**Amuc_0970 – SSS sodium solute transporter superfamily, Akkermansia muciniphila**

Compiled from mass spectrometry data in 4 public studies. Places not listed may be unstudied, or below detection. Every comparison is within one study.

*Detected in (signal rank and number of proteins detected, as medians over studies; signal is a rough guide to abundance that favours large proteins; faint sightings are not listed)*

cultured cells — rank 210 of 710 (3 studies, 160 to 250)
feces (Mus musculus with Bacteroides caecimuris with Akkermansia muciniphila) — rank 1000 of 3900 (1 study)

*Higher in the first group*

added Akkermansia muciniphila vs Bacteroides caecimuris alone, in control mice [feces of gnotobiotic mice colonized with Bacteroides caecimuris]: quantified only in wild type, +Akkermansia (n=6)
added Akkermansia muciniphila vs Bacteroides caecimuris alone, in Hsp60-deleted mice [feces of gnotobiotic mice colonized with Bacteroides caecimuris]: quantified only in Hsp60 deletion, +Akkermansia (n=6)